# Polar metabolites of healthy mouse upper-arm skeletal muscle by positive-mode LC-MS

Bulk muscle of the upper forelimb was taken from tumour-free mice, weighed, snap-frozen and extracted in cold methanol, acetonitrile and water. The extract was run on reversed-phase liquid chromatography with positive-mode mass spectrometry. These healthy tissues were controls in a study of why skeletal muscle resists colonisation by spreading breast cancer cells.

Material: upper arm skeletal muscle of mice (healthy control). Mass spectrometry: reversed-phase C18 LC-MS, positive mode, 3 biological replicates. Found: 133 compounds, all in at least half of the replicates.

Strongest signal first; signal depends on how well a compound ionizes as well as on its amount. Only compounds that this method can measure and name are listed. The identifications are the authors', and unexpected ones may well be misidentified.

rank,compound
1,Taurine
2,CAR 2:0
3,Carnitine
4,Glutamine
5,IMP
6,Nicotinamide
7,Glutathione
8,5-Oxoproline
9,Alanine
10,Valine
11,Glutamic acid
12,Hypoxanthine
13,Lysine
14,Proline
15,Carnosine
16,Histidine
17,Methionine
18,Leucine
19,N-Acetylhistidine
20,Glycine
21,Citrulline
22,Tryptophan
23,Threonine
24,trans-4-Hydroxyproline
25,Tyrosine
26,CAR 4:0
27,Phenylalanine
28,Arginine
29,Inosine
30,5-Hydroxyisouric acid
31,Serine
32,AMP
33,Aspartic acid
34,Hypotaurine
35,Asparagine
36,CAR 6:0
37,Xanthine
38,Ornithine
39,UMP
40,GMP
41,"5,6-Dihydrouracil"
42,Methylmalonylcarnitine
43,CAR 5:0
44,Spermidine
45,Mevalonic acid
46,Ascorbic acid
47,Phosphocreatine
48,Glutathione disulfide
49,Cysteinylglycine
50,CAR 18:1;O
51,CAR 8:0
52,CAR 16:1
53,Cytidine
54,CAR 3:0
55,Guanidoacetic acid
56,CAR 3:0;DC
57,Allantoin
58,Uric acid
59,Trimethylamine N-oxide
60,CAR 18:2
61,ADMA
62,CAR 10:0;OH
63,Adenine
64,5'-Methylthioadenosine
65,CAR 5:0;OH
66,Sphingosine
67,Cytosine
68,CAR 8:0;OH
69,S-Adenosylmethionine
70,gamma-Oxalocrotonic acid
71,CAR 14:0
72,Uracil
73,N-Methylethanolamine phosphate
74,N-Acetylaspartic acid
75,Methionine sulfoxide
76,Adenylyl sulfate
77,S-Adenosylhomocysteine
78,CAR 5:1
79,Cysteine
80,Glycerophosphoethanolamine
81,gamma-Glutamyl-gamma-aminobutyric acid
82,CMP
83,Guanine
84,CAR 16:0;OH
85,CAR 12:0;OH
86,gamma-Glutamylputrescine
87,CAR 18:3
88,gamma-Glutamylalanine
89,CAR 10:0
90,Guanosine
91,N-Acetylmethionine
92,CAR 16:2
93,Putrescine
94,Homocysteine
95,CAR 6:1
96,CAR 22:6
97,Tyramine
98,CAR 8:1
99,Spermine
100,2-Aminomuconic acid
101,N1-Acetylspermidine
102,Argininosuccinic acid
103,Hydroxynonanoylcarnitine
104,Phosphoserine
105,CAR 3:1
106,Epinephrine
107,Thymine
108,CDP-choline
109,Nicotinic acid mononucleotide
110,Dehydroascorbic acid
111,CAR 12:1
112,Allantoic acid
113,NADPH
114,N-Acetylglutamic acid
115,CAR 14:1
116,Methylglutarylcarnitine
117,CAR 7:0;diacid
118,cIMP
119,Kynurenine
120,4-Imidazolone-5-propanoic acid
121,Pyridoxal
122,N-Formylkynurenine
123,CAR 12:0;DC
124,CAR 22:5
125,N-Acetylphenylalanine
126,Thymidine
127,NADH
128,CAR 17:0
129,CAR 11:0;OH
130,dAMP
131,Leukotriene C4
132,DOPA
133,Testosterone

Taurine tops the list, ahead of acetylcarnitine, carnitine and glutamine. IMP, carnosine and N-acetylhistidine are prominent, the typical small-molecule signature of skeletal muscle.